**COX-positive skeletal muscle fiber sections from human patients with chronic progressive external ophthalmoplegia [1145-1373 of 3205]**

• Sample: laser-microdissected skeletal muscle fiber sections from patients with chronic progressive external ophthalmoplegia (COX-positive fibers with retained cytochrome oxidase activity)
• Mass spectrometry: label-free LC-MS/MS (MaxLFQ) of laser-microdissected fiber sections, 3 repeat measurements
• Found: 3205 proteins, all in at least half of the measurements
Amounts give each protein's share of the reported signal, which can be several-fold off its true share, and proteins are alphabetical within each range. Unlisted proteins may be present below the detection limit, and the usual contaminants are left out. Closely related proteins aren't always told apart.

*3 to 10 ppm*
• AAMP Angio-associated migratory cell protein
• ADHFE1 Hydroxyacid-oxoacid transhydrogenase, mitochondrial
• ADPRS ADP-ribosylhydrolase ARH3
• AHCYL1 S-adenosylhomocysteine hydrolase-like protein 1
• AHNAK2 Protein AHNAK2
• AKAP12 A-kinase anchor protein 12
• ANKHD1 Ankyrin repeat and KH domain-containing protein 1
• ANKRD50 Ankyrin repeat domain-containing protein 50
• APC Adenomatous polyposis coli protein
• APOA2 Apolipoprotein A-II
• ARF6 ADP-ribosylation factor 6
• ASB6 Ankyrin repeat and SOCS box protein 6
• ASH2L Set1/Ash2 histone methyltransferase complex subunit ASH2
• ASS1 Argininosuccinate synthase
• ATF6B Cyclic AMP-dependent transcription factor ATF-6 beta
• ATG7 Ubiquitin-like modifier-activating enzyme ATG7
• ATP2B4 Plasma membrane calcium-transporting ATPase 4
• BCAT2 Branched-chain-amino-acid aminotransferase, mitochondrial
• BCKDHA 2-oxoisovalerate dehydrogenase subunit alpha, mitochondrial
• BLVRA Biliverdin reductase A
• BRCC3 Lys-63-specific deubiquitinase BRCC36
• BTF3L4 Transcription factor BTF3 homolog 4
• CAMSAP1 Calmodulin-regulated spectrin-associated protein 1
• CARD19 Caspase recruitment domain-containing protein 19
• CC2D1A Coiled-coil and C2 domain-containing protein 1A
• CCAR1 Cell division cycle and apoptosis regulator protein 1
• CCZ1/CCZ1B Vacuolar fusion protein CCZ1 homolog
• CD36 Platelet glycoprotein 4
• CD59 CD59 glycoprotein
• CDC5L Cell division cycle 5-like protein
• CDH2 Cadherin-2
• CENPU Centromere protein U
• CES1 Liver carboxylesterase 1
• CLCN3 H(+)/Cl(-) exchange transporter 3
• CLCN7 H(+)/Cl(-) exchange transporter 7
• CNOT1 CCR4-NOT transcription complex subunit 1
• CNRIP1 CB1 cannabinoid receptor-interacting protein 1
• COMMD6 COMM domain-containing protein 6
• COMT Catechol O-methyltransferase
• COPS6 COP9 signalosome complex subunit 6
• COQ10A Coenzyme Q-binding protein COQ10 homolog A, mitochondrial
• CPSF2 Cleavage and polyadenylation specificity factor subunit 2
• CRIP1 Cysteine-rich protein 1
• CTNNA1 Catenin alpha-1
• CTNNA3 Catenin alpha-3
• CUL1 Cullin-1
• CUL2 Cullin-2
• CUTC Copper homeostasis protein cutC homolog
• CZIB CXXC motif containing zinc binding protein
• DBT Lipoamide acyltransferase component of branched-chain alpha-keto acid dehydrogenase complex, mitochondrial
• DDX19A ATP-dependent RNA helicase DDX19A
• DDX3X ATP-dependent RNA helicase DDX3X
• DHRS7B Dehydrogenase/reductase SDR family member 7B
• DIP2B Disco-interacting protein 2 homolog B
• DMAC2L ATP synthase subunit s, mitochondrial
• DNAJA3 DnaJ homolog subfamily A member 3, mitochondrial
• DNM1L Dynamin-1-like protein
• DST Dystonin
• ECM1 Extracellular matrix protein 1
• EHD1 EH domain-containing protein 1
• EIF2B3 Translation initiation factor eIF2B subunit gamma
• EIF2D Eukaryotic translation initiation factor 2D
• EIF3A Eukaryotic translation initiation factor 3 subunit A
• EIF4G1 Eukaryotic translation initiation factor 4 gamma 1
• ELAC2 Zinc phosphodiesterase ELAC protein 2
• ENOPH1 Enolase-phosphatase E1
• EPRS1 Bifunctional glutamate/proline--tRNA ligase
• EPS15 Epidermal growth factor receptor substrate 15
• EPS15L1 Epidermal growth factor receptor substrate 15-like 1
• ERLIN2 Erlin-2
• EXOC1 Exocyst complex component 1
• FEN1 Flap endonuclease 1
• FKBP15 FK506-binding protein 15
• FMNL3 Formin-like protein 3
• FTL Ferritin light chain
• GEMIN4 Gem-associated protein 4
• GET3 ATPase GET3
• GNAQ Guanine nucleotide-binding protein G(q) subunit alpha
• GPD2 Glycerol-3-phosphate dehydrogenase, mitochondrial
• GSTCD Glutathione S-transferase C-terminal domain-containing protein
• GTF2B Transcription initiation factor IIB
• GUSB Beta-glucuronidase
• HACL1 2-hydroxyacyl-CoA lyase 1
• HAS2 Hyaluronan synthase 2
• HDHD5 Haloacid dehalogenase-like hydrolase domain-containing 5
• HEBP2 Heme-binding protein 2
• HECTD1 E3 ubiquitin-protein ligase HECTD1
• HNRNPAB Heterogeneous nuclear ribonucleoprotein A/B
• HPCAL1/HPCA Hippocalcin-like protein 1
• HSPA12B Heat shock 70 kDa protein 12B
• HSPE1 10 kDa heat shock protein, mitochondrial
• IGKV3-20 Immunoglobulin kappa variable 3-20
• IGLC3/IGLC2/IGLC6 Immunoglobulin lambda constant 3
• IMPDH2 Inosine-5'-monophosphate dehydrogenase 2
• IPO4 Importin-4
• KCTD10 BTB/POZ domain-containing adapter for CUL3-mediated RhoA degradation protein 3
• KDM2B Lysine-specific demethylase 2B
• KDM3B Lysine-specific demethylase 3B
• KPNA3 Importin subunit alpha-4
• LAMA5 Laminin subunit alpha-5
• LAMTOR5 Ragulator complex protein LAMTOR5
• LANCL1 Glutathione S-transferase LANCL1
• LCMT1 Leucine carboxyl methyltransferase 1
• LEMD3 Inner nuclear membrane protein Man1
• LETM1 Mitochondrial proton/calcium exchanger protein
• LGALS3 Galectin-3
• LPCAT2 Lysophosphatidylcholine acyltransferase 2
• LRRC40 Leucine-rich repeat-containing protein 40
• MAD1L1 Mitotic spindle assembly checkpoint protein MAD1
• MAEA E3 ubiquitin-protein transferase MAEA
• MAP1B Microtubule-associated protein 1B
• MBD2 Methyl-CpG-binding domain protein 2
• MCM3 DNA replication licensing factor MCM3
• MECR Enoyl-[acyl-carrier-protein] reductase, mitochondrial
• MEPCE 7SK snRNA methylphosphate capping enzyme
• METAP2 Methionine aminopeptidase 2
• MRPL23 Large ribosomal subunit protein uL23m
• MRPL45 Large ribosomal subunit protein mL45
• MTDH Protein LYRIC
• MTR Methionine synthase
• MYBL1 Myb-related protein A
• MYG1 MYG1 exonuclease
• MYH14 Myosin-14
• MYL12A Myosin regulatory light chain 12A
• MYO18A Unconventional myosin-XVIIIa
• MYO1C Unconventional myosin-Ic
• NAA10 N-alpha-acetyltransferase 10
• NAGK N-acetyl-D-glucosamine kinase
• NAP1L4 Nucleosome assembly protein 1-like 4
• NAXE NAD(P)H-hydrate epimerase
• NCAPH Condensin complex subunit 2
• NDUFAB1 Acyl carrier protein, mitochondrial
• NDUFAF5 Arginine-hydroxylase NDUFAF5, mitochondrial
• NDUFB7 NADH dehydrogenase [ubiquinone] 1 beta subcomplex subunit 7
• NF2 Merlin
• NFKBIA NF-kappa-B inhibitor alpha
• NFX1 Transcriptional repressor NF-X1
• NGLY1 Peptide-N(4)-(N-acetyl-beta-glucosaminyl)asparagine amidase
• NGRN Neugrin
• NLE1 Notchless protein homolog 1
• NLRX1 NLR family member X1
• NQO2 Ribosyldihydronicotinamide dehydrogenase [quinone]
• NUP205 Nuclear pore complex protein Nup205
• NXF1 Nuclear RNA export factor 1
• PACS1 Phosphofurin acidic cluster sorting protein 1
• PANK4 4'-phosphopantetheine phosphatase
• PAPOLG Poly(A) polymerase gamma
• PCLO Protein piccolo
• PDAP1 28 kDa heat- and acid-stable phosphoprotein
• PDCD5 Programmed cell death protein 5
• PERM1 PGC-1 and ERR-induced regulator in muscle protein 1
• PFN2 Profilin-2
• PGAM5 Serine/threonine-protein phosphatase PGAM5, mitochondrial
• PGRMC2 Membrane-associated progesterone receptor component 2
• PIBF1 Progesterone-induced-blocking factor 1
• PITHD1 PITH domain-containing protein 1
• PITPNA Phosphatidylinositol transfer protein alpha isoform
• PKP1 Plakophilin-1
• PLCD4 1-phosphatidylinositol 4,5-bisphosphate phosphodiesterase delta-4
• PPA1 Inorganic pyrophosphatase
• PPP1R2/PPP1R2B Protein phosphatase inhibitor 2
• PPP1R9B Neurabin-2
• PRCP Lysosomal Pro-X carboxypeptidase
• PRKG1 cGMP-dependent protein kinase 1
• PSMD1 26S proteasome non-ATPase regulatory subunit 1
• PSMD4 26S proteasome non-ATPase regulatory subunit 4
• PXDN Peroxidasin homolog
• PYURF Protein preY, mitochondrial
• RAB7A Ras-related protein Rab-7a
• RACK1 Small ribosomal subunit protein RACK1
• RBBP5 Retinoblastoma-binding protein 5
• RBM10 RNA-binding protein 10
• RIF1 Telomere-associated protein RIF1
• RMC1 Regulator of MON1-CCZ1 complex
• RNF20 E3 ubiquitin-protein ligase BRE1A
• RNPEP Aminopeptidase B
• RPL13 Large ribosomal subunit protein eL13
• RPL26 Large ribosomal subunit protein uL24
• RPL27A Large ribosomal subunit protein uL15
• RPL7A Large ribosomal subunit protein eL8
• RPS17 Small ribosomal subunit protein eS17
• RPS23 Small ribosomal subunit protein uS12
• RPS6KC1 Ribosomal protein S6 kinase delta-1
• RRM2 Ribonucleoside-diphosphate reductase subunit M2
• SAMD9 Sterile alpha motif domain-containing protein 9
• SCRIB Protein scribble homolog
• SDHC Succinate dehydrogenase cytochrome b560 subunit, mitochondrial
• SERPINA3 Alpha-1-antichymotrypsin
• SERPING1 Plasma protease C1 inhibitor
• SF3B3 Splicing factor 3B subunit 3
• SGCA Alpha-sarcoglycan
• SGCD Delta-sarcoglycan
• SH3BGRL Adapter SH3BGRL
• SH3BP4 SH3 domain-binding protein 4
• SHMT1 Serine hydroxymethyltransferase, cytosolic
• SLC25A6 ADP/ATP translocase 3
• SLC2A4 Solute carrier family 2, facilitated glucose transporter member 4
• SNRPB/SNRPN Small nuclear ribonucleoprotein-associated proteins B and B'
• STAM Signal transducing adapter molecule 1
• STAT5B Signal transducer and activator of transcription 5B
• SYNCRIP Heterogeneous nuclear ribonucleoprotein Q
• SYNJ2BP Synaptojanin-2-binding protein
• TACC1 Transforming acidic coiled-coil-containing protein 1
• TACC2 Transforming acidic coiled-coil-containing protein 2
• TBL3 Transducin beta-like protein 3
• TECR Very-long-chain enoyl-CoA reductase
• TERF2IP Telomeric repeat-binding factor 2-interacting protein 1
• TFIP11 Tuftelin-interacting protein 11
• TKFC Triokinase/FMN cyclase
• TMEM143 Transmembrane protein 143
• TMEM14C Transmembrane protein 14C
• TP53I3 Quinone oxidoreductase PIG3
• TRAPPC4 Trafficking protein particle complex subunit 4
• TRIP10 Cdc42-interacting protein 4
• TSPO Translocator protein
• TXNDC17 Thioredoxin domain-containing protein 17
• USP14 Ubiquitin carboxyl-terminal hydrolase 14
• USP5 Ubiquitin carboxyl-terminal hydrolase 5
• USP9X Ubiquitin carboxyl-terminal hydrolase 9X
• VEZT Vezatin
• VPS50 Syndetin
• WASHC2A WASH complex subunit 2A
• WDR12 Ribosome biogenesis protein WDR12
• WDR6 tRNA (34-2'-O)-methyltransferase regulator WDR6
• XRCC6 X-ray repair cross-complementing protein 6
• YAP1 Transcriptional coactivator YAP1
• ZEB1 Zinc finger E-box-binding homeobox 1
• ZNF143 Zinc finger protein 143
• ZYX Zyxin